**TRDMT1 (tRNA (cytosine(38)-C(5))-methyltransferase) in Homo sapiens [O14717]**

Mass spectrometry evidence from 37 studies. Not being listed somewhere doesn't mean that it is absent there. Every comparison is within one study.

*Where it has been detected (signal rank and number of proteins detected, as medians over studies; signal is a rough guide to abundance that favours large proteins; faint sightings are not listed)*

mesenchymal stem cells — #1900 of 7500 (1 study)
iPSC-derived cardiomyocytes — #3500 of 11000 (1 study)
aortic smooth muscle cells — #2900 of 5300 (1 study)
renal proximal tubular epithelial cells — #4300 of 7500 (1 study)
renal proximal tubular epithelial cells (Homo sapiens with BK polyomavirus) — #4300 of 7500 (1 study)
urothelial cells — #4600 of 7500 (1 study)
urothelial cells (Homo sapiens with BK polyomavirus) — #4700 of 7500 (1 study)
MEG-01 cells — #4700 of 7400 (1 study)
U2OS cells — #5200 of 8000 (2 studies, 4700 to 5600)
induced pluripotent stem cells — #5200 of 8000 (3 studies, 4800 to 6200)
HEK293 cells — #5300 of 7700 (3 studies, 2500 to 7600)
K562 cells — #5800 of 8300 (2 studies, 5700 to 5900)
1321N1 cells — #6600 of 11000 (1 study)
HT-1080 cells — #6000 of 8900 (1 study)
Huh7 cells — #7200 of 11000 (1 study)
HCT116 cells — #7300 of 11000 (1 study)

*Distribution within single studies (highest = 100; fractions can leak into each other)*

HCC1954 cells 100, BT-549 cells 85, HCC70 cells 81, LCC2 cells 73, down to SK-BR-3 cells 25
HCC38 cells 100, HCC1143 cells 58, MDA-MB-157 cells 46, BT-20 cells 41, down to HCC1419 cells 16
MOLT-4 cells 100, COG-LL-317 cells 82, MOLT-17 cells 78, MOLT-3 cells 76, down to LC4-1 cells 36

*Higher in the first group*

EBV infection (2 days) vs uninfected [primary B cells isolated from human peripheral blood and cultured]: 1.5× (n=3)
EBV infection (4 days) vs uninfected [primary B cells isolated from human peripheral blood and cultured]: 1.5× (n=3)
EBV infection (7 days) vs uninfected [primary B cells isolated from human peripheral blood and cultured]: 1.7× (n=3)
iPSC 201B7 vs parental dermal fibroblasts [human induced pluripotent stem cells 201B7 vs human dermal fibroblasts HDF1388 in culture]: 1.6× (n=3)

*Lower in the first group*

ITM2B knockdown vs control [migrasomes purified from human 786-O renal carcinoma cells]: 2.3× (n=3)
riboflavin-deficient vs 1 µM riboflavin medium, 144 h [human A375 melanoma cells]: 2× (n=5)
osteogenic induction for 14 days vs growth medium (day 0), mock control cells [human ASC/TERT1 adipose-derived mesenchymal stem cells carrying an empty vector]: 1.7× (n=3)
osteogenic induction for 14 days vs growth medium (day 0), control shRNA cells [human ASC/TERT1 adipose-derived mesenchymal stem cells carrying a control shRNA vector]: 2× (n=3)
covalent PIN1 inhibitor CL41 vs DMSO [cultured human cells]: 2.3× (n=2)
covalent PIN1 inhibitor CL71 vs DMSO [cultured human cells]: 1.8× (n=2)
embryoid body differentiation vs undifferentiated stem cells [embryoid bodies differentiated from human HS980 embryonic stem cells vs human HS980 embryonic stem cells]: 1.4× (n=3)
CB039 (24 h) vs DMSO [human HCT-116 colon cancer cells]: 2.1× (n=4)
CB093 (24 h) vs DMSO [human HCT-116 colon cancer cells]: 1.6× (n=4)
auxin-induced UPF1 depletion (18 h) vs DMSO [human HCT116 cells with auxin-inducible degron-tagged UPF1]: 1.6× (n=5)
auxin-induced UPF1 depletion (24 h) vs DMSO [human HCT116 cells with auxin-inducible degron-tagged UPF1]: 2.2× (n=4)
PHD2 and GSTP1 double knockout vs control [human HT29 colorectal cancer cells]: 1.9× (n=3)
replicative senescent vs proliferative [NP-40-soluble fraction of human IMR90 lung fibroblasts]: 1.7× (n=4)
DMAG-17 (3 days) vs untreated [proliferative early-passage human IMR90 lung fibroblasts]: 2× (n=3)
serum starvation (0.01% FBS, 1 day) vs complete medium [proliferative early-passage human IMR90 lung fibroblasts]: 1.9× (n=3)
Ngn2-induced neurons (18 days) vs hiPSCs [human hiPSC-derived Ngn2-induced neurons vs human hiPSCs]: 8.3× (n=2)
day 2 vs day 0 of neuronal differentiation [H9 human embryonic stem cells differentiating into induced neurons by NGN2 induction]: 1.6× (n=2)
day 4 vs day 0 of neuronal differentiation [H9 human embryonic stem cells differentiating into induced neurons by NGN2 induction]: 2.3× (n=2)
day 6 vs day 0 of neuronal differentiation [H9 human embryonic stem cells differentiating into induced neurons by NGN2 induction]: 2.8× (n=2)
day 8 vs day 0 of neuronal differentiation [H9 human embryonic stem cells differentiating into induced neurons by NGN2 induction]: 3× (n=2); this study has 2 more such comparisons
day 7 of neuronal induction vs undifferentiated iPSCs [human iPSC-derived cells carrying doxycycline-inducible NGN2, cultured feeder-free]: 8× (n=3)
day 14 of neuronal induction vs undifferentiated iPSCs [human iPSC-derived cells carrying doxycycline-inducible NGN2, cultured feeder-free]: 6.4× (n=3)
day 3 of neuronal differentiation vs undifferentiated iPSCs [human KOLF2.1J iPSCs differentiated into neurons in culture]: 2.6× (n=5)
talazoparib (50 nM, 48 h) vs DMSO [human MEL202 uveal melanoma cells with SF3B1 R625G mutation]: 1.3× (n=3)
RMC-7977 (168 h) vs DMSO [human PANC-1 pancreatic cancer cells]: 1.6× (n=3)
5 uM brequinar (24 h) vs DMSO [human PaTu-8988T pancreatic cancer cells]: 1.4× (n=3)
day 3 vs day 0 of neuronal induction, 2D culture [human ReNcell neural stem cells differentiated into neurons]: 1.6× (n=2)
day 8 vs day 0 of neuronal induction, 2D culture [human ReNcell neural stem cells differentiated into neurons]: 2.2× (n=2)
day 18 vs day 0 of neuronal induction, 2D culture [human ReNcell neural stem cells differentiated into neurons]: 2.2× (n=2)
day 3 vs day 0 of neuronal induction, 3D culture [human ReNcell neural stem cells differentiated into neurons]: 1.6× (n=2)
differentiation for 10 days vs undifferentiated, wild type [human SH-SY5Y neuroblastoma cells]: 1.8× (n=3)
acidic pH 6.4 vs pH 7.4, both in hypoxia [human SW1222 colorectal cancer cells]: 2.3× (n=3)